**Proteome of the mouse RAW264.7 macrophage cell line (rows 1–344 of 6195)**

RAW264.7 is a macrophage line established from a BALB/c mouse tumour induced by Abelson murine leukaemia virus. It is one of the most widely used models for studying innate immune responses. Whole-cell lysates of cultured cells were analysed by label-free data-independent acquisition mass spectrometry.

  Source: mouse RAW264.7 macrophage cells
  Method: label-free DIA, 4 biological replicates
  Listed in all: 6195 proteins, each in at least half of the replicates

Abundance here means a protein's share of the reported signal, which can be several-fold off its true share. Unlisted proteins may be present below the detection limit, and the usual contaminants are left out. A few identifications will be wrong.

| Rank | Symbol | Amount (ppm) |
| --- | --- | --- |
| 1 | H4c1 | 45000 |
| 2 | H3-5/H3c1/H3c2/… | 29000 |
| 3 | H2bc14/H2bc1/H2bc3/… | 25000 |
| 4 | Pkm | 19000 |
| 5 | Gapdh | 19000 |
| 6 | Eef1a1/Eef1a2 | 19000 |
| 7 | Actb | 13000 |
| 8 | Eno1 | 13000 |
| 9 | Ppia | 11000 |
| 10 | Mif | 9500 |
| 11 | Vim | 8700 |
| 12 | Prdx1 | 8700 |
| 13 | Aldoa | 8500 |
| 14 | Hspa8 | 8500 |
| 15 | Npm1 | 7800 |
| 16 | Hsp90ab1 | 7000 |
| 17 | Hspa5 | 6600 |
| 18 | Ncl | 5300 |
| 19 | Pfn1 | 5300 |
| 20 | Capg | 5200 |
| 21 | Pgam1 | 4700 |
| 22 | Eef2 | 4600 |
| 23 | Ldha | 4400 |
| 24 | Pgam2/Pgam1 | 4300 |
| 25 | Trap1 | 4300 |
| 26 | Rhoc/Rhoa | 4300 |
| 27 | Anxa5 | 4200 |
| 28 | P4hb | 4200 |
| 29 | Rps27a/Uba52 | 4000 |
| 30 | Tpi1 | 4000 |
| 31 | H1-5 | 4000 |
| 32 | Lgals3 | 3900 |
| 33 | Hspa2/Hspa8 | 3700 |
| 34 | Rps28 | 3700 |
| 35 | Pdia3 | 3700 |
| 36 | Atp5f1b | 3600 |
| 37 | Rpl14 | 3600 |
| 38 | Tkt | 3500 |
| 39 | Lcp1 | 3300 |
| 40 | Hnrnpa2b1 | 3100 |
| 41 | Rps4x | 3100 |
| 42 | Hnrnpu | 3100 |
| 43 | Tubb4b/Tubb5/Tubb2a/… | 3000 |
| 44 | Fkbp1a | 3000 |
| 45 | Hspd1 | 2900 |
| 46 | Lmna | 2900 |
| 47 | Tubb5 | 2900 |
| 48 | Atp5f1a | 2900 |
| 49 | Tubb1/Tubb4b/Tubb5/… | 2800 |
| 50 | Rpl8 | 2800 |
| 51 | Rps8 | 2800 |
| 52 | Pgk1 | 2800 |
| 53 | Hsp90b1 | 2800 |
| 54 | H2az1/H2az2 | 2700 |
| 55 | Tuba4a/Tuba1c | 2700 |
| 56 | Rpl6 | 2700 |
| 57 | Hspa9 | 2700 |
| 58 | Mdh2 | 2600 |
| 59 | Rps25 | 2600 |
| 60 | Rpl18 | 2500 |
| 61 | Shmt2 | 2500 |
| 62 | Eif5a | 2500 |
| 63 | Calr | 2500 |
| 64 | Ran | 2400 |
| 65 | Rpl23 | 2400 |
| 66 | Rpl13 | 2400 |
| 67 | Rpl7a | 2300 |
| 68 | Rps26 | 2300 |
| 69 | Pcbp1 | 2200 |
| 70 | Hspe1 | 2200 |
| 71 | Pcna | 2200 |
| 72 | Rpl31 | 2200 |
| 73 | Rps3a | 2200 |
| 74 | Krt8/Vim | 2200 |
| 75 | S100a4 | 2100 |
| 76 | Rps6 | 2100 |
| 77 | Anxa2 | 2100 |
| 78 | Rpl12 | 2000 |
| 79 | Crip1 | 2000 |
| 80 | Hmgb2 | 2000 |
| 81 | Rps18 | 2000 |
| 82 | Rpsa | 2000 |
| 83 | Ptma | 2000 |
| 84 | Rpl35a | 2000 |
| 85 | Cfl1 | 1900 |
| 86 | Rps2 | 1900 |
| 87 | Hnrnpk | 1900 |
| 88 | Hnrnpab | 1900 |
| 89 | Rpl11 | 1900 |
| 90 | Rpl7 | 1800 |
| 91 | Rpl19 | 1800 |
| 92 | Rpl27a | 1800 |
| 93 | Rac3/Rac1/Rac2 | 1800 |
| 94 | Rps3 | 1800 |
| 95 | Rps9 | 1800 |
| 96 | Coro1a | 1800 |
| 97 | Ctsz | 1700 |
| 98 | Rpl21 | 1700 |
| 99 | Tuba1c | 1700 |
| 100 | Rps29 | 1600 |
| 101 | Rpl4 | 1600 |
| 102 | Rpl5 | 1600 |
| 103 | Rpl22 | 1600 |
| 104 | Rpl15 | 1600 |
| 105 | Pa2g4 | 1600 |
| 106 | Rpl10a | 1600 |
| 107 | Rps19 | 1600 |
| 108 | Eif4a2/Eif4a1 | 1600 |
| 109 | Pgd | 1600 |
| 110 | Rnh1 | 1500 |
| 111 | Acaa1a | 1500 |
| 112 | Eef1g | 1500 |
| 113 | Taldo1 | 1500 |
| 114 | Tpm3 | 1500 |
| 115 | Ywhag | 1500 |
| 116 | Clic1 | 1500 |
| 117 | Rpl27 | 1500 |
| 118 | Hnrnpa1 | 1400 |
| 119 | H1-2 | 1400 |
| 120 | Rps11 | 1400 |
| 121 | Serbp1 | 1400 |
| 122 | Hnrnpc | 1400 |
| 123 | Rps14 | 1400 |
| 124 | Pdia6 | 1400 |
| 125 | Ctsd | 1400 |
| 126 | Set | 1300 |
| 127 | Vdac2 | 1300 |
| 128 | Rpl28 | 1300 |
| 129 | Rps15a | 1300 |
| 130 | Phgdh | 1300 |
| 131 | Rpl26 | 1300 |
| 132 | Ftl1 | 1200 |
| 133 | Rpl17 | 1200 |
| 134 | Aco2 | 1200 |
| 135 | Rps16 | 1200 |
| 136 | Rac2 | 1200 |
| 137 | Vcp | 1200 |
| 138 | Mtco2 | 1200 |
| 139 | Eef1d | 1200 |
| 140 | Rps7 | 1200 |
| 141 | Srsf3 | 1200 |
| 142 | Lgals1 | 1200 |
| 143 | Hnrnpf | 1200 |
| 144 | Anxa4 | 1200 |
| 145 | Cltc | 1200 |
| 146 | H2ax | 1200 |
| 147 | Rps5 | 1100 |
| 148 | Psat1 | 1100 |
| 149 | Ywhaz | 1100 |
| 150 | Rpl3 | 1100 |
| 151 | Msn | 1100 |
| 152 | Rpl30 | 1100 |
| 153 | Rps23 | 1100 |
| 154 | Rpl36 | 1100 |
| 155 | Arhgdia | 1100 |
| 156 | Hsp90aa1 | 1100 |
| 157 | Hnrnpl | 1100 |
| 158 | Got2 | 1100 |
| 159 | Rps13 | 1100 |
| 160 | Ctss | 1100 |
| 161 | Eif4a1 | 1100 |
| 162 | Lyz2 | 1100 |
| 163 | Cs | 1100 |
| 164 | Rpl24 | 1100 |
| 165 | Rpl9 | 1000 |
| 166 | Gsn | 1000 |
| 167 | Hnrnpm | 1000 |
| 168 | Anxa1 | 1000 |
| 169 | Hint1 | 990 |
| 170 | Rpl39 | 990 |
| 171 | Cap1 | 980 |
| 172 | Srsf1 | 980 |
| 173 | Cd68 | 980 |
| 174 | Rplp2 | 980 |
| 175 | Akr1b1 | 970 |
| 176 | Rps12 | 960 |
| 177 | Oxct1 | 960 |
| 178 | Hyou1 | 960 |
| 179 | Rpl18a | 950 |
| 180 | Rack1 | 950 |
| 181 | Rbm3 | 940 |
| 182 | Ctsb | 930 |
| 183 | Gpi | 930 |
| 184 | U2af1 | 930 |
| 185 | Rpl10 | 920 |
| 186 | Rps20 | 910 |
| 187 | Pebp1 | 910 |
| 188 | Rab33b | 910 |
| 189 | Pcbp3/Pcbp1/Pcbp2 | 900 |
| 190 | Mdh1 | 900 |
| 191 | Rps27 | 900 |
| 192 | Sod1 | 900 |
| 193 | Rap1a/Rap1b | 890 |
| 194 | Ptges3 | 890 |
| 195 | Cct5 | 880 |
| 196 | Rps21 | 870 |
| 197 | Ckb | 870 |
| 198 | Erp29 | 870 |
| 199 | Ywhae | 860 |
| 200 | Cdc42 | 860 |
| 201 | Hmgb1 | 860 |
| 202 | Ctsa | 840 |
| 203 | Slc25a5 | 840 |
| 204 | Fau | 840 |
| 205 | Stom | 840 |
| 206 | Ptbp1 | 840 |
| 207 | Rpl35 | 840 |
| 208 | Sdha | 830 |
| 209 | Phb1 | 830 |
| 210 | Rpl23a | 830 |
| 211 | Rpl29 | 820 |
| 212 | Macroh2a1 | 810 |
| 213 | H1-0 | 810 |
| 214 | Hnrnpa3 | 810 |
| 215 | Rcc2 | 800 |
| 216 | Rpl38 | 790 |
| 217 | Flna | 780 |
| 218 | Cct4 | 780 |
| 219 | Acat1 | 780 |
| 220 | Lmnb1 | 780 |
| 221 | Ganab | 770 |
| 222 | Cyba | 770 |
| 223 | Cct8 | 760 |
| 224 | Rpl32 | 750 |
| 225 | Ppib | 750 |
| 226 | Prdx2 | 750 |
| 227 | Aldh2 | 750 |
| 228 | Rpl34 | 740 |
| 229 | Eef1b | 730 |
| 230 | Anp32b | 720 |
| 231 | Cct3 | 720 |
| 232 | Ddx39a/Ddx39b | 720 |
| 233 | Nme2 | 720 |
| 234 | Psma1 | 710 |
| 235 | Arpc3 | 710 |
| 236 | Vat1 | 710 |
| 237 | Fbll1 | 700 |
| 238 | Slc25a3 | 700 |
| 239 | Prdx6 | 700 |
| 240 | Esd | 700 |
| 241 | Pcbp2 | 700 |
| 242 | Srsf2 | 700 |
| 243 | Slc25a4/Slc25a5 | 700 |
| 244 | Gdi2 | 700 |
| 245 | Atp6v1b2 | 700 |
| 246 | Pabpc1 | 690 |
| 247 | Rpl13a | 690 |
| 248 | Rps10 | 690 |
| 249 | Tln1 | 690 |
| 250 | H1-4 | 680 |
| 251 | Hnrnpd | 680 |
| 252 | Park7 | 680 |
| 253 | Anp32e | 680 |
| 254 | Sdhb | 670 |
| 255 | Blvra | 660 |
| 256 | Atp6v1a | 660 |
| 257 | Lasp1 | 660 |
| 258 | Phb2 | 660 |
| 259 | Cct6a | 660 |
| 260 | Akr1a1 | 660 |
| 261 | Cndp2 | 660 |
| 262 | Ranbp1 | 660 |
| 263 | Cox4i1 | 660 |
| 264 | Snd1 | 650 |
| 265 | Lrrc59 | 640 |
| 266 | Tcp1 | 640 |
| 267 | Sars1 | 640 |
| 268 | Atp5mg | 630 |
| 269 | Sh3bgrl3 | 630 |
| 270 | Cct2 | 630 |
| 271 | Ptpn6 | 620 |
| 272 | Glud1 | 620 |
| 273 | Myh9 | 620 |
| 274 | Atp4a/Atp1a3/Atp1a1 | 620 |
| 275 | Rab7a | 620 |
| 276 | Cotl1 | 610 |
| 277 | Prpf19 | 610 |
| 278 | Tardbp | 610 |
| 279 | Eif4b | 610 |
| 280 | Tagln2 | 600 |
| 281 | Ddost | 600 |
| 282 | Rbmxl1/Rbmx | 600 |
| 283 | Ppp2r1a | 600 |
| 284 | Dpysl2 | 600 |
| 285 | Srm | 600 |
| 286 | H2ac4/H2ac6/H2ac7/… | 600 |
| 287 | Ddx5 | 600 |
| 288 | Arpc4 | 590 |
| 289 | Trim28 | 590 |
| 290 | Tpm1 | 590 |
| 291 | Srsf6 | 590 |
| 292 | Hdgf | 580 |
| 293 | Rplp0 | 580 |
| 294 | Stip1 | 580 |
| 295 | Actr2 | 580 |
| 296 | Tpt1 | 580 |
| 297 | Dazap1 | 580 |
| 298 | Nme1 | 580 |
| 299 | Eif6 | 580 |
| 300 | Arl8a/Arl8b | 570 |
| 301 | Rpn1 | 570 |
| 302 | Myl12b | 570 |
| 303 | Gemin5 | 560 |
| 304 | Atp5me | 560 |
| 305 | Actr3 | 560 |
| 306 | Nudc | 560 |
| 307 | Sfpq | 560 |
| 308 | Dld | 560 |
| 309 | Srsf7 | 560 |
| 310 | Syncrip | 560 |
| 311 | Ddx3y/Ddx3x | 550 |
| 312 | Aldh9a1 | 550 |
| 313 | Cycs | 550 |
| 314 | Fkbp4 | 550 |
| 315 | Rps27l | 550 |
| 316 | Ddx21 | 550 |
| 317 | Ak2 | 550 |
| 318 | Stmn1 | 540 |
| 319 | Rac1 | 540 |
| 320 | Nars1 | 540 |
| 321 | Atp1a1 | 540 |
| 322 | Psma7 | 540 |
| 323 | Sec61b | 540 |
| 324 | Cox6c | 530 |
| 325 | Psma4 | 530 |
| 326 | Bsg | 530 |
| 327 | St13 | 530 |
| 328 | Idh3a | 530 |
| 329 | Capzb | 530 |
| 330 | Atic | 520 |
| 331 | Canx | 520 |
| 332 | Uqcrc1 | 520 |
| 333 | Etfa | 520 |
| 334 | Nampt | 520 |
| 335 | Eif4h | 510 |
| 336 | G3bp1 | 510 |
| 337 | Isyna1 | 510 |
| 338 | Vasp | 510 |
| 339 | G6pdx | 500 |
| 340 | Gnb2 | 500 |
| 341 | Prkcsh | 500 |
| 342 | Apex1 | 500 |
| 343 | Psma2 | 500 |
| 344 | Fabp5 | 500 |

Glycolytic enzymes are prominent near the top, including pyruvate kinase, enolase, aldolase, phosphoglycerate mutase, triosephosphate isomerase and lactate dehydrogenase A. Macrophage migration inhibitory factor and macrophage-capping protein are also among the most abundant proteins.